**CELE_T05F1.9 – F-box associated domain-containing protein in Caenorhabditis elegans**

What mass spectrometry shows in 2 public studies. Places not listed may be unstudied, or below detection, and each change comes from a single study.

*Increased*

• UV-B (60 mJ/cm2, 6 h) vs mock treatment — whole L1 larvae of Caenorhabditis elegans (wild type N2) — 2.8× (n=5)
• UV-B (60 mJ/cm2, 6 h) vs mock treatment — whole L1 larvae of Caenorhabditis elegans lin-52(n771) mutants — 9.9× (n=5)
• day 5 vs day 1 of adulthood, wild type — whole adult C. elegans worms — 2× (n=4)
• day 15 vs day 1 of adulthood, wild type — whole adult C. elegans worms — 2.8× (n=4)